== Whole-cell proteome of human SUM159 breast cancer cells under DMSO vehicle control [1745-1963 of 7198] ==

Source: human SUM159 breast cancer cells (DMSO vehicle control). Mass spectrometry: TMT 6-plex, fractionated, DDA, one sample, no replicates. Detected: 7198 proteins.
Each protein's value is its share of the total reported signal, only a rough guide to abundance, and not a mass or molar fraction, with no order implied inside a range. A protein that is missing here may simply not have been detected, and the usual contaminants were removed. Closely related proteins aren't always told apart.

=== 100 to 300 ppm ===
• A0A087WV05 c-Myc-binding protein
• AATF Protein AATF [Q9NY61]
• ABLIM3 Actin-binding LIM protein 3 [A0A0C4DGA7]
• ACOX1 Peroxisomal acyl-coenzyme A oxidase 1 [Q15067]
• ADA Adenosine deaminase [P00813]
• ADI1 Acireductone dioxygenase [Q9BV57]
• ADRM1 Proteasomal ubiquitin receptor ADRM1 [Q16186]
• AK1 Adenylate kinase isoenzyme 1 [Q5T9B7]
• ALDH6A1 Methylmalonate-semialdehyde/malonate-semialdehyde dehydrogenase [acylating], mitochondrial [Q02252]
• ALDOC Fructose-bisphosphate aldolase C [P09972]
• ANKZF1 tRNA endonuclease ANKZF1 [Q9H8Y5]
• ARHGAP5 Rho GTPase-activating protein 5 [Q13017]
• ARHGEF7 Rho guanine nucleotide exchange factor 7 [Q14155]
• ARID1B AT-rich interactive domain-containing protein 1B [Q8NFD5]
• ARPC4 Actin-related protein 2/3 complex subunit 4 [P59998]
• ATOX1 Copper transport protein ATOX1 [E5RIM7]
• ATP5F1D ATP synthase F(1) complex subunit delta, mitochondrial [P30049]
• ATP5J2-PTCD1 ATP5J2-PTCD1 readthrough [G3V325]
• ATP6V0D1 V-type proton ATPase subunit d 1 [F5GYQ1]
• BCCIP BRCA2 and CDKN1A-interacting protein [Q9P287]
• BUB1 Mitotic checkpoint serine/threonine-protein kinase BUB1 [O43683]
• BUD31 Protein BUD31 homolog [P41223]
• C19orf53 Leydig cell tumor 10 kDa protein homolog [Q9UNZ5]
• CAPZA2 F-actin-capping protein subunit alpha-2 [P47755]
• CBX5 Chromobox protein homolog 5 [P45973]
• CCDC25 Coiled-coil domain-containing protein 25 [Q86WR0]
• CCNT1 Cyclin-T1 [O60563]
• CD151 CD151 antigen [P48509]
• CD55 Complement decay-accelerating factor [P08174]
• CDC27 Cell division cycle protein 27 homolog [P30260]
• CDC40 Pre-mRNA-processing factor 17 [O60508]
• CDC42 Cell division control protein 42 homolog [P60953]
• CDK5RAP3 CDK5 regulatory subunit-associated protein 3 [Q96JB5]
• CERT1 Ceramide transfer protein [Q9Y5P4]
• CFL2 Cofilin-2 [Q9Y281]
• CHMP2A Charged multivesicular body protein 2a [O43633]
• CIRBP Cold-inducible RNA-binding protein [Q14011]
• CMTR1 Cap-specific mRNA (nucleoside-2'-O-)-methyltransferase 1 [Q8N1G2]
• CNOT3 CCR4-NOT transcription complex subunit 3 [O75175]
• CNP 2',3'-cyclic-nucleotide 3'-phosphodiesterase [P09543]
• COG3 Conserved oligomeric Golgi complex subunit 3 [Q96JB2]
• CORO1B Coronin-1B [Q9BR76]
• CPD Carboxypeptidase D [O75976]
• CPSF7 Cleavage and polyadenylation specificity factor subunit 7 [Q8N684]
• CRNKL1 Crooked neck-like protein 1 [Q9BZJ0]
• CWC22 Pre-mRNA-splicing factor CWC22 homolog [Q9HCG8]
• DCAF1 DDB1- and CUL4-associated factor 1 [Q9Y4B6]
• DENR Density-regulated protein [O43583]
• DFFA DNA fragmentation factor subunit alpha [O00273]
• DHX8 ATP-dependent RNA helicase DHX8 [Q14562]
• DIP2B Disco-interacting protein 2 homolog B [Q9P265]
• DLGAP5 Disks large-associated protein 5 [Q15398]
• DNAJB11 DnaJ homolog subfamily B member 11 [Q9UBS4]
• DNAJC13 DnaJ homolog subfamily C member 13 [O75165]
• DOCK7 Dedicator of cytokinesis protein 7 [Q96N67]
• DPP9 Dipeptidyl peptidase 9 [Q86TI2]
• DTX3L E3 ubiquitin-protein ligase DTX3L [Q8TDB6]
• EIF1 Eukaryotic translation initiation factor 1 [K7EM18]
• ELOC Elongin-C [Q15369]
• ENO2 Gamma-enolase [P09104]
• ENSA Alpha-endosulfine [Q5T5H1]
• ERCC6L DNA excision repair protein ERCC-6-like [Q2NKX8]
• EWSR1 RNA-binding protein EWS [Q01844]
• EXOC3 Exocyst complex component 3 [O60645]
• EXOC8 Exocyst complex component 8 [Q8IYI6]
• EXOSC2 Exosome complex component RRP4 [Q13868]
• FAH Fumarylacetoacetase [P16930]
• FAM136A Protein FAM136A [E7EQY1]
• FAM162A Protein FAM162A [Q96A26]
• FASTKD2 FAST kinase domain-containing protein 2, mitochondrial [Q9NYY8]
• FNDC3B Fibronectin type III domain-containing protein 3B [Q53EP0]
• FXR2 RNA-binding protein FXR2 [P51116]
• GNAS Guanine nucleotide-binding protein G(s) subunit alpha isoforms XLas [Q5JWF2]
• GNG12 Guanine nucleotide-binding protein G(I)/G(S)/G(O) subunit gamma-12 [Q9UBI6]
• GSDME Gasdermin-E [O60443]
• GSN Gelsolin [P06396]
• GTF2F2 General transcription factor IIF subunit 2 [P13984]
• GTF3C4 General transcription factor 3C polypeptide 4 [Q9UKN8]
• GYS1 Glycogen [starch] synthase, muscle [P13807]
• H1-4 Histone H1.4 [P10412]
• HERC2 E3 ubiquitin-protein ligase HERC2 [O95714]
• HMGB3 High mobility group protein B3 [O15347]
• HMOX2 Heme oxygenase 2 [A0A087WT44]
• HSDL2 Hydroxysteroid dehydrogenase-like protein 2 [Q6YN16]
• HSPA14 Heat shock 70 kDa protein 14 [Q0VDF9]
• ILKAP Integrin-linked kinase-associated serine/threonine phosphatase 2C [Q9H0C8]
• INPPL1 Phosphatidylinositol 3,4,5-trisphosphate 5-phosphatase 2 [O15357]
• ISY1 Pre-mRNA-splicing factor ISY1 homolog [Q9ULR0]
• ITGA3 Integrin alpha-3 [P26006]
• IWS1 Protein IWS1 homolog [Q96ST2]
• KDM5C Lysine-specific demethylase 5C [P41229]
• KIAA1033 WASH complex subunit 4 [A0A087X256]
• KIAA1143 Uncharacterized protein KIAA1143 [Q96AT1]
• KIF15 Kinesin-like protein KIF15 [Q9NS87]
• KNTC1 Kinetochore-associated protein 1 [P50748]
• KPNA4 Importin subunit alpha-3 [O00629]
• KRR1 KRR1 small subunit processome component homolog [Q13601]
• LACTB Serine beta-lactamase-like protein LACTB, mitochondrial [P83111]
• LARP4B La-related protein 4B [Q92615]
• LIMS1 LIM and senescent cell antigen-like-containing domain protein 1 [P48059]
• LNPK Endoplasmic reticulum junction formation protein lunapark [Q9C0E8]
• LPCAT1 Lysophosphatidylcholine acyltransferase 1 [Q8NF37]
• LSM2 U6 snRNA-associated Sm-like protein LSm2 [Q9Y333]
• LTN1 E3 ubiquitin-protein ligase listerin [O94822]
• M6PR Cation-dependent mannose-6-phosphate receptor [P20645]
• MAGED2 Melanoma-associated antigen D2 [Q9UNF1]
• MARK2 Non-specific serine/threonine protein kinase [E9PC69]
• MAT2B Methionine adenosyltransferase 2 subunit beta [Q9NZL9]
• MCTS1 Malignant T-cell-amplified sequence 1 [Q9ULC4]
• METAP1 Methionine aminopeptidase 1 [P53582]
• MGME1 Mitochondrial genome maintenance exonuclease 1 [Q9BQP7]
• MGST1 Microsomal glutathione S-transferase 1 [P10620]
• MIA2 Melanoma inhibitory activity protein 2 [Q96PC5]
• MICAL2 [F-actin]-monooxygenase MICAL2 [O94851]
• MPI Mannose-6-phosphate isomerase [P34949]
• MRPL14 Large ribosomal subunit protein uL14m [Q6P1L8]
• MTIF2 Translation initiation factor IF-2, mitochondrial [P46199]
• MYCBP2 E3 ubiquitin-protein ligase MYCBP2 [O75592]
• NAPG Gamma-soluble NSF attachment protein [Q99747]
• NBAS NBAS subunit of NRZ tethering complex [A2RRP1]
• NCK1 SH2/SH3 adapter protein NCK1 [P16333]
• NDUFA9 NADH dehydrogenase [ubiquinone] 1 alpha subcomplex subunit 9, mitochondrial [Q16795]
• NDUFV2 NADH dehydrogenase [ubiquinone] flavoprotein 2, mitochondrial [E7EPT4]
• NEK9 Serine/threonine-protein kinase Nek9 [Q8TD19]
• NOA1 Nitric oxide-associated protein 1 [Q8NC60]
• NPC2 Epididymal secretory protein E1 [G3V3D1]
• NRCAM Neuronal cell adhesion molecule [Q92823]
• NSD2 Histone-lysine N-methyltransferase NSD2 [O96028]
• NUTF2 Nuclear transport factor 2 [P61970]
• OPTN Optineurin [Q96CV9]
• ORC2 Origin recognition complex subunit 2 [Q13416]
• ORC5 Origin recognition complex subunit 5 [O43913]
• OSBPL8 Oxysterol-binding protein-related protein 8 [Q9BZF1]
• PAPOLA Poly(A) polymerase alpha [P51003]
• PARVB Beta-parvin [Q9HBI1]
• PAWR PRKC apoptosis WT1 regulator protein [Q96IZ0]
• PDHX Pyruvate dehydrogenase protein X component, mitochondrial [O00330]
• PELP1 Proline-, glutamic acid- and leucine-rich protein 1 [C9JFV4]
• PFDN5 Prefoldin subunit 5 [Q99471]
• PFDN6 Prefoldin subunit 6 [O15212]
• PIR Pirin [O00625]
• PITPNA Phosphatidylinositol transfer protein alpha isoform [Q00169]
• PPP2CB Serine/threonine-protein phosphatase 2A catalytic subunit beta isoform [P62714]
• PPP2R4 Serine/threonine-protein phosphatase 2A activator [A6PVN5]
• PPP4R2 Serine/threonine-protein phosphatase 4 regulatory subunit 2 [Q9NY27]
• PPP5C Serine/threonine-protein phosphatase 5 [P53041]
• PRC1 Protein regulator of cytokinesis 1 [O43663]
• PRDX5 Peroxiredoxin-5, mitochondrial [P30044]
• PRKACB cAMP-dependent protein kinase catalytic subunit beta [P22694]
• PRKAR1A cAMP-dependent protein kinase type I-alpha regulatory subunit [P10644]
• PRPS1 Ribose-phosphate pyrophosphokinase 1 [P60891]
• PSMG2 Proteasome assembly chaperone 2 [Q969U7]
• PYCR2 Pyrroline-5-carboxylate reductase 2 [Q96C36]
• QSOX2 Sulfhydryl oxidase 2 [Q6ZRP7]
• RAB18 Ras-related protein Rab-18 [Q9NP72]
• RAB34 Ras-related protein Rab-34 [Q9BZG1]
• RAB35 Ras-related protein Rab-35 [Q15286]
• RAB6A Ras-related protein Rab-6A [P20340]
• RABEP1 Rab GTPase-binding effector protein 1 [Q15276]
• RAD18 E3 ubiquitin-protein ligase RAD18 [Q9NS91]
• RAD21 Double-strand-break repair protein rad21 homolog [O60216]
• RBM17 Splicing factor 45 [Q96I25]
• REEP5 Receptor expression-enhancing protein 5 [Q00765]
• RELA Transcription factor p65 [Q04206]
• RFC5 Replication factor C subunit 5 [P40937]
• RPL22 Large ribosomal subunit protein eL22 [P35268]
• RPL37 Large ribosomal subunit protein eL37 [P61927]
• RPS25 Small ribosomal subunit protein eS25 [P62851]
• RRP7A Ribosomal RNA-processing protein 7 homolog A [Q9Y3A4]
• RRP8 Ribosomal RNA-processing protein 8 [O43159]
• SBNO1 Protein strawberry notch homolog 1 [A3KN83]
• SCAF4 SR-related and CTD-associated factor 4 [O95104]
• SEC24A Protein transport protein Sec24A [O95486]
• SEC24D Protein transport protein Sec24D [O94855]
• SEPTIN8 Septin-8 [Q92599]
• SERF2 Small EDRK-rich factor 2 [P84101]
• SET Protein SET [Q01105]
• SFXN3 Sideroflexin-3 [A0A1P0AYU5]
• SLC29A1 Equilibrative nucleoside transporter 1 [Q99808]
• SMG1 Serine/threonine-protein kinase SMG1 [Q96Q15]
• SMNDC1 Survival of motor neuron-related-splicing factor 30 [O75940]
• SRM Spermidine synthase [P19623]
• SRRM1 Serine/arginine repetitive matrix protein 1 [A9Z1X7]
• SRSF7 Serine/arginine-rich splicing factor 7 [Q16629]
• STK3 Serine/threonine-protein kinase 3 [Q13188]
• STRN3 Striatin-3 [Q13033]
• STUB1 E3 ubiquitin-protein ligase CHIP [Q9UNE7]
• STX18 Syntaxin-18 [Q9P2W9]
• SUCLA2 Succinate--CoA ligase [ADP-forming] subunit beta, mitochondrial [Q9P2R7]
• TBCE Tubulin-specific chaperone E [Q15813]
• TFB2M Dimethyladenosine transferase 2, mitochondrial [Q9H5Q4]
• THADA tRNA (32-2'-O)-methyltransferase regulator THADA [Q6YHU6]
• THOC3 THO complex subunit 3 [Q96J01]
• THYN1 Thymocyte nuclear protein 1 [Q9P016]
• TIA1 Cytotoxic granule associated RNA binding protein TIA1 [P31483]
• TIMM50 Mitochondrial import inner membrane translocase subunit TIM50 [Q3ZCQ8]
• TIPRL TIP41-like protein [O75663]
• TLN2 Talin-2 [Q9Y4G6]
• TMX3 Protein disulfide-isomerase TMX3 [Q96JJ7]
• TRIOBP TRIO and F-actin-binding protein [Q9H2D6]
• TTC27 Tetratricopeptide repeat protein 27 [Q6P3X3]
• TTK Dual specificity protein kinase TTK [P33981]
• TUBB6 Tubulin beta-6 chain [Q9BUF5]
• TUBG1 Tubulin gamma-1 chain [P23258]
• TWF2 Twinfilin-2 [Q6IBS0]
• TXNDC12 Thioredoxin domain-containing protein 12 [O95881]
• UBE2O (E3-independent) E2 ubiquitin-conjugating enzyme [Q9C0C9]
• UBLCP1 Ubiquitin-like domain-containing CTD phosphatase 1 [Q8WVY7]
• UCHL5 Ubiquitin carboxyl-terminal hydrolase isozyme L5 [Q9Y5K5]
• UFD1 Ubiquitin recognition factor in ER-associated degradation protein 1 [Q92890]
• USP16 Ubiquitin carboxyl-terminal hydrolase 16 [Q9Y5T5]
• USP8 Ubiquitin carboxyl-terminal hydrolase 8 [P40818]
• UTP25 U3 small nucleolar RNA-associated protein 25 homolog [Q68CQ4]
• VAT1 Synaptic vesicle membrane protein VAT-1 homolog [Q99536]
• VPS26A Vacuolar protein sorting-associated protein 26A [O75436]
• WASHC5 WASH complex subunit 5 [Q12768]
• ZMAT2 Zinc finger matrin-type protein 2 [Q96NC0]
• ZMYND8 MYND-type zinc finger-containing chromatin reader ZMYND8 [Q9ULU4]
• ZNF326 DBIRD complex subunit ZNF326 [Q5BKZ1]